Sus scrofa elastin microfibril interfacer 2 (EMILIN2) [F1SBC8]

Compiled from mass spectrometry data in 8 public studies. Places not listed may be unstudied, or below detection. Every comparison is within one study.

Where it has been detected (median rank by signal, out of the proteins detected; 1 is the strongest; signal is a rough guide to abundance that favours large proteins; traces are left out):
* pancreatic ductal organoids: rank 1500 of 8300 (1 study)
* endometrium: rank 1500 of 5100 (1 study)
* heart left ventricle: rank 1700 of 3500 (1 study)
* breast: rank 1400 of 2200 (1 study)
* right ventricle: rank 2100 of 5000 (1 study)
* left ventricle: rank 2200 of 5000 (1 study)
* longissimus dorsi muscle: rank 2200 of 5100 (1 study)
* left atrium: rank 2800 of 5200 (1 study)
* right atrium: rank 3100 of 5200 (1 study)
* lung: rank 4100 of 6100 (1 study)

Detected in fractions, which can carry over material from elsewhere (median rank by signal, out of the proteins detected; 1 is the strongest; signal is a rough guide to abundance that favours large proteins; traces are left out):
* heart, extracellular matrix: rank 61 of 530 (1 study)
* breast, decellularized extracellular matrix: rank 300 of 1300 (1 study)